Title: rpe – Ribulose-phosphate 3-epimerase in Helicobacter pylori [Q9ZJ75]

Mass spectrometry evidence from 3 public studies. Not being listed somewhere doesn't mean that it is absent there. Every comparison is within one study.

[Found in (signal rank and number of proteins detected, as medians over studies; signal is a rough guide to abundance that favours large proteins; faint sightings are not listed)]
* cultured cells  #450 of 1100 (3 studies, 320 to 670)

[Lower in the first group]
* shaving supernatant of live Helicobacter pylori strain J99 cells; trypsin shaving vs no trypsin, 20 min, unfixed cells: 1.8-fold (n=4)
* shaving supernatant of live Helicobacter pylori strain J99 cells; trypsin shaving vs no trypsin, 30 min, unfixed cells: 1.5-fold (n=4)